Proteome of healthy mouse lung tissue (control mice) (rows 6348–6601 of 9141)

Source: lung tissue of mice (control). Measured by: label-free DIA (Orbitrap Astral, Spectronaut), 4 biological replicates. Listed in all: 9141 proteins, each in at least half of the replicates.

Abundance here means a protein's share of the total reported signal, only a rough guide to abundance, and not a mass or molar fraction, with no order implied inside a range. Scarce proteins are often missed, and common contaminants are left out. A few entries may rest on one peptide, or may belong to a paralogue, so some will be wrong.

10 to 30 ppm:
Double-stranded RNA-specific adenosine deaminase (Adar) [Q99MU3]
Adenylate cyclase type 8 (Adcy8) [P97490]
AF4/FMR2 family member 4 (Aff4) [Q9ESC8]
Protein argonaute-3 (Ago3) [Q8CJF9]
Adenylate kinase 8 (Ak8) [Q32M07]
UDP-N-acetylglucosamine transferase subunit ALG13 (Alg13) [Q9D8C3]
Dolichyl pyrophosphate Glc1Man9GlcNAc2 alpha-1,3-glucosyltransferase (Alg8) [Q6P8H8]
Alpha-1,2-mannosyltransferase ALG9 (Alg9) [Q8VDI9]
ALS2 C-terminal-like protein (Als2cl) [Q60I26]
Angiopoietin-1 (Angpt1) [O08538]
Angiopoietin-2 (Angpt2) [O35608]
Angiopoietin-related protein 2 (Angptl2) [Q9R045]
Ankyrin repeat and IBR domain-containing protein 1 (Ankib1) [Q6ZPS6]
Ankyrin repeat domain-containing protein 27 (Ankrd27) [Q3UMR0]
Ankyrin repeat domain-containing protein 33B (Ankrd33b) [Q3U0L2]
Brefeldin A-inhibited guanine nucleotide-exchange protein 3 (Arfgef3) [Q3UGY8]
Rho GTPase-activating protein 12 (Arhgap12) [Q8C0D4]
Rho GTPase-activating protein 21 (Arhgap21) [Q6DFV3]
Rho GTPase-activating protein 22 (Arhgap22) [Q8BL80]
Rho GTPase-activating protein 32 (Arhgap32) [Q811P8]
Armadillo-like helical domain-containing protein 3 (Armh3) [Q6PD19]
Autophagy-related protein 101 (Atg101) [Q9D8Z6]
Autophagy-related protein 2 homolog A (Atg2a) [Q6P4T0]
Autophagy-related protein 2 homolog B (Atg2b) [Q80XK6]
Autophagy-related protein 9A (Atg9a) [Q68FE2]
ATP synthase mitochondrial F1 complex assembly factor 2 (Atpaf2) [Q91YY4]
Cholinesterase (Bche) [Q03311]
B-cell lymphoma/leukemia 10 (Bcl10) [Q9Z0H7]
Bcl-2-like protein 2 (Bcl2l2) [P70345]
BLOC-1-related complex subunit 6 (Borcs6) [Q9D6W8]
Peregrin (Brpf1) [B2RRD7]
C1GALT1-specific chaperone 1 (C1galt1c1) [Q9JMG2]
Calcium/calmodulin-dependent protein kinase kinase 1 (Camkk1) [Q8VBY2]
Calmodulin-regulated spectrin-associated protein 3 (Camsap3) [Q80VC9]
Zinc finger protein castor homolog 1 (Casz1) [Q9CWL2]
Coiled-coil domain-containing protein 167 (Ccdc167) [Q9D162]
Coiled-coil domain-containing protein 50 (Ccdc50) [Q810U5]
Girdin (Ccdc88a) [Q5SNZ0]
Pre-mRNA-processing factor 17 (Cdc40) [Q9DC48]
Cyclin-dependent kinase 19 (Cdk19) [Q8BWD8]
Threonylcarbamoyladenosine tRNA methylthiotransferase (Cdkal1) [Q91WE6]
Cell adhesion molecule CEACAM1 (Ceacam1) [P31809]
CCAAT/enhancer-binding protein alpha (Cebpa) [P53566]
CCAAT/enhancer-binding protein beta (Cebpb) [P28033]
Centrosomal protein of 170 kDa protein B (Cep170b) [Q80U49]
Pyrethroid hydrolase Ces2e (Ces2e) [Q8BK48]
C-type lectin domain family 7 member A (Clec7a) [Q6QLQ4]
Calmin (Clmn) [Q8C5W0]
Clusterin-associated protein 1 (Cluap1) [Q8R3P7]
Procollagen galactosyltransferase 2 (Colgalt2) [Q6NVG7]
2-methoxy-6-polyprenyl-1,4-benzoquinol methylase, mitochondrial (Coq5) [Q9CXI0]
D-ribitol-5-phosphate cytidylyltransferase (Crppa) [Q5RJG7]
Granulocyte-macrophage colony-stimulating factor receptor subunit alpha (Csf2ra) [Q00941]
Di-N-acetylchitobiase (Ctbs) [Q8R242]
Transmembrane reductase CYB561D2 (Cyb561d2) [Q9WUE3]
Ubiquitin carboxyl-terminal hydrolase CYLD (Cyld) [Q80TQ2]
Cytochrome P450 2U1 (Cyp2u1) [Q9CX98]
DnaJ homolog subfamily B member 13 (Dnajb13) [Q80Y75]
Polycomb protein EED (Eed) [Q921E6]
Endonuclease/exonuclease/phosphatase family domain-containing protein 1 (Eepd1) [Q3TGW2]
Egl nine homolog 1 (Egln1) [Q91YE3]
Ribosomal RNA small subunit methyltransferase NEP1 (Emg1) [O35130]
Ethanolamine kinase 1 (Etnk1) [Q9D4V0]
Transcription factor ETV6 (Etv6) [P97360]
Acyl-CoA (8-3)-desaturase (Fads1) [Q920L1]
Protein FAM110A (Fam110a) [Q8R184]
Protein FAM221A (Fam221a) [Q8C790]
F-box/WD repeat-containing protein 8 (Fbxw8) [Q8BIA4]
High affinity immunoglobulin epsilon receptor subunit gamma (Fcer1g) [P20491]
Fibronectin type III domain-containing protein 3B (Fndc3b) [Q6NWW9]
Follistatin-related protein 1 (Fstl1) [Q62356]
pre-rRNA 2'-O-ribose RNA methyltransferase FTSJ3 (Ftsj3) [Q9DBE9]
Frizzled-1 (Fzd1) [O70421]
Polypeptide N-acetylgalactosaminyltransferase 3 (Galnt3) [P70419]
Growth arrest-specific protein 7 (Gas7) [Q60780]
Intron Large complex component GCFC2 (Gcfc2) [Q8BKT3]
Gap junction alpha-5 protein (Gja5) [Q01231]
Glycosyltransferase 8 domain-containing protein 1 (Glt8d1) [Q6NSU3]
Interferon-gamma-inducible GTPase 10 (Gm12250) [Q0GUM3]
Golgi membrane protein 1 (Golm1) [Q91XA2]
Platelet glycoprotein IX (Gp9) [O88186]
GPALPP motifs-containing protein 1 (Gpalpp1) [Q69ZC8]
GPN-loop GTPase 1 (Gpn1) [Q8VCE2]
Protein GPR108 (Gpr108) [Q91WD0]
GTP-binding protein 2 (Gtpbp2) [Q3UJK4]
HEAT repeat-containing protein 6 (Heatr6) [Q6P1G0]
Biotin--protein ligase (Hlcs) [Q920N2]
4-hydroxy-2-oxoglutarate aldolase, mitochondrial (Hoga1) [Q9DCU9]
Homer protein homolog 1 (Homer1) [Q9Z2Y3]
Histone PARylation factor 1 (Hpf1) [Q8CFE2]
Iron-sulfur cluster assembly factor IBA57, mitochondrial (Iba57) [Q8CAK1]
Indoleamine 2,3-dioxygenase 1 (Ido1) [P28776]
Intraflagellar transport protein 140 homolog (Ift140) [E9PY46]
Intraflagellar transport protein 25 homolog (Ift25) [Q9D6H2]
Intraflagellar transport protein 46 homolog (Ift46) [Q9DB07]
Ig heavy chain V region 3 (Ighv1-61) [P01749]
Zinc finger protein Aiolos (Ikzf3) [O08900]
Interleukin-18 receptor 1 (Il18r1) [Q61098]
Type II inositol 3,4-bisphosphate 4-phosphatase (Inpp4b) [Q6P1Y8]
Phosphatidylinositide phosphatase SAC2 (Inpp5f) [Q8CDA1]
Integrator complex subunit 6-like (Ints6l) [Q8BND4]
Interleukin-1 receptor-associated kinase 1 (Irak1) [Q62406]
Protein JTB (Jtb) [O88824]
Katanin p60 ATPase-containing subunit A1 (Katna1) [Q9WV86]
BTB/POZ domain-containing protein KCTD3 (Kctd3) [Q8BFX3]
Lysine-specific demethylase 2A (Kdm2a) [P59997]
Protein KHNYN (Khnyn) [Q80U38]
Uncharacterized protein KIAA2013 (Kiaa2013) [Q91X21]
Kinesin-like protein KIF1B (Kif1b) [Q60575]
Kinesin-like protein KIF21A (Kif21a) [Q9QXL2]
Krueppel-like factor 4 (Klf4) [Q60793]
KRR1 small subunit processome component homolog (Krr1) [Q8BGA5]
Lymphocyte cytosolic protein 2 (Lcp2) [Q60787]
Lysyl oxidase homolog 3 (Loxl3) [Q9Z175]
Leucine-rich repeat-containing protein 41 (Lrrc41) [Q8K1C9]
Leucine-rich repeat-containing protein 58 (Lrrc58) [Q3UGP9]
Leucine-rich repeat-containing protein 75A (Lrrc75a) [Q7TSF4]
Leucine rich adaptor protein 1 (Lurap1) [Q9D6I9]
Mannosyl-oligosaccharide 1,2-alpha-mannosidase IB (Man1a2) [P39098]
Mitogen-activated protein kinase kinase kinase kinase 2 (Map4k2) [Q61161]
Ensconsin (Map7) [O88735]
C-Jun-amino-terminal kinase-interacting protein 3 (Mapk8ip3) [Q9ESN9]
Germinal-center associated nuclear protein (Mcm3ap) [Q9WUU9]
Mast cell protease 8 (Mcpt8) [P43430]
Mediator of RNA polymerase II transcription subunit 11 (Med11) [Q9D8C6]
Mediator of RNA polymerase II transcription subunit 12 (Med12) [A2AGH6]
Menin (Men1) [O88559]
Protein-L-histidine N-pros-methyltransferase (Mettl9) [Q9EPL4]
Molybdate-anion transporter (Mfsd5) [Q921Y4]
MICAL-like protein 1 (Micall1) [Q8BGT6]
Stromelysin-1 (Mmp3) [P28862]
Small ribosomal subunit protein uS15m (Mrps15) [Q9DC71]
Large ribosomal subunit protein mL66 (Mrps18a) [Q99N85]
Small ribosomal subunit protein mS25 (Mrps25) [Q9D125]
Small ribosomal subunit protein bS1m (Mrps28) [Q9CY16]
Myocardin-related transcription factor A (Mrtfa) [Q8K4J6]
5-formyltetrahydrofolate cyclo-ligase (Mthfs) [Q9D110]
Protein MTSS 1 (Mtss1) [Q8R1S4]
Myosin regulatory light chain 2, ventricular/cardiac muscle isoform (Myl2) [P51667]
N-alpha-acetyltransferase 20 (Naa20) [P61600]
Glutamine-dependent NAD(+) synthetase (Nadsyn1) [Q711T7]
Protein NATD1 (Natd1) [Q9DBW3]
Nuclear receptor coactivator 3 (Ncoa3) [O09000]
Nuclear receptor corepressor 2 (Ncor2) [Q9WU42]
Nuclear distribution protein nudE-like 1 (Ndel1) [Q9ERR1]
NADH dehydrogenase [ubiquinone] 1 alpha subcomplex subunit 4-like 2 (Ndufa4l2) [Q4FZG9]
Serine/threonine-protein kinase Nek1 (Nek1) [P51954]
MKI67 FHA domain-interacting nucleolar phosphoprotein (Nifk) [Q91VE6]
Nucleolar protein 6 (Nol6) [Q8R5K4]
Nucleolar protein 16 (Nop16) [Q9CPT5]
Non-structural maintenance of chromosomes element 3 homolog (Nsmce3) [Q9CPR8]
Mitochondrial coenzyme A diphosphatase NUDT8 (Nudt8) [Q9CR24]
Protein NYNRIN (Nynrin) [Q5DTZ0]
Ig kappa chain V-II region 17S29.1 (P03976)
Polyadenylate-binding protein-interacting protein 2 (Paip2) [Q9D6V8]
Protein PAT1 homolog 1 (Patl1) [Q3TC46]
Protein PAXX (Paxx) [Q8K0Y7]
3',5'-cyclic-AMP phosphodiesterase 4D (Pde4d) [Q01063]
p53 and DNA damage-regulated protein 1 (Pdrg1) [P59048]
PHD finger protein 20-like protein 1 (Phf20l1) [Q8CCJ9]
Histone lysine demethylase PHF8 (Phf8) [Q80TJ7]
Phosphorylase b kinase regulatory subunit alpha, skeletal muscle isoform (Phka1) [P18826]
Phosphorylase b kinase regulatory subunit alpha, liver isoform (Phka2) [Q8BWJ3]
Pleckstrin homology-like domain family A member 1 (Phlda1) [Q62392]
Phytanoyl-CoA dioxygenase domain-containing protein 1 (Phyhd1) [Q9DB26]
Phosphatidylserine decarboxylase proenzyme, mitochondrial (Pisd) [Q8BSF4]
cAMP-dependent protein kinase inhibitor gamma (Pkig) [O70139]
Placenta-expressed transcript 1 protein (Plet1) [Q8VEN2]
Peptidyl-prolyl cis-trans isomerase-like 3 (Ppil3) [Q9D6L8]
Serine/threonine-protein phosphatase 4 regulatory subunit 3B (Ppp4r3b) [Q922R5]
Protease-associated domain-containing protein 1 (Pradc1) [Q9D9N8]
Prickle-like protein 2 (Prickle2) [Q80Y24]
5'-AMP-activated protein kinase subunit beta-2 (Prkab2) [Q6PAM0]
Pentatricopeptide repeat-containing protein 1, mitochondrial (Ptcd1) [Q8C2E4]
Pumilio homolog 2 (Pum2) [Q80U58]
Periodic tryptophan protein 1 homolog (Pwp1) [Q99LL5]
PX domain-containing protein 1 (Pxdc1) [Q8JZU6]
Protein preY, mitochondrial (Pyurf) [Q9D1C3]
UPF0688 protein C1orf174 homolog (Q80WR5)
Uncharacterized protein C16orf46 homolog (Q8BHB7)
Queuine tRNA-ribosyltransferase catalytic subunit 1 (Qtrt1) [Q9JMA2]
Queuine tRNA-ribosyltransferase accessory subunit 2 (Qtrt2) [B8ZXI1]
R3H and coiled-coil domain-containing protein 1 (R3hcc1) [Q8BSI6]
Ras-related protein Rab-2B (Rab2b) [P59279]
Ras-related protein Rab-38 (Rab38) [Q8QZZ8]
Ras association domain-containing protein 8 (Rassf8) [Q8CJ96]
RNA binding protein fox-1 homolog 2 (Rbfox2) [Q8BP71]
Ribokinase (Rbks) [Q8R1Q9]
Retinol-binding protein 2 (Rbp2) [Q08652]
Replication factor C subunit 1 (Rfc1) [P35601]
Rho-related GTP-binding protein RhoD (Rhod) [P97348]
Ribosomal oxygenase 2 (Riox2) [Q8CD15]
E3 ubiquitin-protein ligase RNF126 (Rnf126) [Q91YL2]
Active regulator of SIRT1 (Rps19bp1) [Q8C6B9]
Ras-responsive element-binding protein 1 (Rreb1) [Q3UH06]
Ribosomal RNA processing protein 1 homolog A (Rrp1) [P56183]
Receptor-transporting protein 4 (Rtp4) [Q9ER80]
Scavenger receptor class A member 5 (Scara5) [Q8K299]
Secretoglobin family 3A member 1 (Scgb3a1) [Q920D7]
Signal peptide, CUB and EGF-like domain-containing protein 1 (Scube1) [Q6NZL8]
Succinate dehydrogenase assembly factor 2, mitochondrial (Sdhaf2) [Q8C6I2]
SEC14-like protein 1 (Sec14l1) [A8Y5H7]
Sideroflexin-5 (Sfxn5) [Q925N0]
Alpha-sarcoglycan (Sgca) [P82350]
Electrogenic sodium bicarbonate cotransporter 1 (Slc4a4) [O88343]
Asc-type amino acid transporter 1 (Slc7a10) [P63115]
Sodium/hydrogen exchanger 8 (Slc9a8) [Q8R4D1]
SWI/SNF-related matrix-associated actin-dependent regulator of chromatin subfamily A-like protein 1 (Smarcal1) [Q8BJL0]
Structural maintenance of chromosomes protein 2 (Smc2) [Q8CG48]
Telomerase-binding protein EST1A (Smg6) [P61406]
Nonsense-mediated mRNA decay factor SMG9 (Smg9) [Q9DB90]
E3 ubiquitin-protein ligase SMURF2 (Smurf2) [A2A5Z6]
Sorting nexin-25 (Snx25) [Q3ZT31]
Squalene monooxygenase (Sqle) [P52019]
SLIT-ROBO Rho GTPase-activating protein 1 (Srgap1) [Q91Z69]
Serine racemase (Srr) [Q9QZX7]
Sulfiredoxin-1 (Srxn1) [Q9D975]
Single-stranded DNA-binding protein 3 (Ssbp3) [Q9D032]
Alpha-N-acetylgalactosaminide alpha-2,6-sialyltransferase 2 (St6galnac2) [P70277]
Inactive C-alpha-formylglycine-generating enzyme 2 (Sumf2) [Q8BPG6]
Transforming acidic coiled-coil-containing protein 3 (Tacc3) [Q9JJ11]
Transcription initiation factor TFIID subunit 6 (Taf6) [Q62311]
FAST kinase domain-containing protein 4 (Tbrg4) [Q91YM4]
Ribosome quality control complex subunit TCF25 (Tcf25) [Q8R3L2]
Tektin-1 (Tekt1) [Q9DAJ2]
Tektin-2 (Tekt2) [Q922G7]
TLC domain-containing protein 4 (Tlcd4) [Q8CGF5]
TM2 domain-containing protein 2 (Tm2d2) [Q8R0I4]
TM2 domain-containing protein 3 (Tm2d3) [Q8BJ83]
Transmembrane protein 231 (Tmem231) [Q3U284]
DGAT1/2-independent enzyme synthesizing storage lipids (Tmem68) [Q9D850]
Tumor necrosis factor ligand superfamily member 12 (Tnfsf12) [O54907]
Traf2 and NCK-interacting protein kinase (Tnik) [P83510]
Activated CDC42 kinase 1 (Tnk2) [O54967]
Mitochondrial import receptor subunit TOM40B (Tomm40l) [Q9CZR3]
Torsin-2A (Tor2a) [Q8R1J9]
Protein-tyrosine sulfotransferase 1 (Tpst1) [O70281]
TNF receptor-associated factor 6 (Traf6) [P70196]
tRNA (adenine(58)-N(1))-methyltransferase non-catalytic subunit TRM6 (Trmt6) [Q8CE96]
Twisted gastrulation protein homolog 1 (Twsg1) [Q9EP52]
Thioredoxin-like protein 4A (Txnl4a) [P83877]
tRNA wybutosine-synthesizing protein 5 (Tyw5) [A2RSX7]
Ubiquinol-cytochrome c reductase complex assembly factor 6 (Uqcc6) [Q8BTC1]
Ubiquitin carboxyl-terminal hydrolase 43 (Usp43) [Q8BUM9]
U3 small nucleolar RNA-associated protein 14 homolog A (Utp14a) [Q640M1]
U3 small nucleolar RNA-associated protein 18 homolog (Utp18) [Q5SSI6]
UDP-glucuronic acid decarboxylase 1 (Uxs1) [Q91XL3]
Protein UXT (Uxt) [Q9WTZ0]
Valine--tRNA ligase, mitochondrial (Vars2) [Q3U2A8]
Vimentin-type intermediate filament-associated coiled-coil protein (Vmac) [Q8BP01]
pre-mRNA 3' end processing protein WDR33 (Wdr33) [Q8K4P0]
Tyrosine--tRNA ligase, mitochondrial (Yars2) [Q8BYL4]
Protein yippee-like 5 (Ypel5) [P62700]
Zinc finger RNA-binding protein (Zfr) [O88532]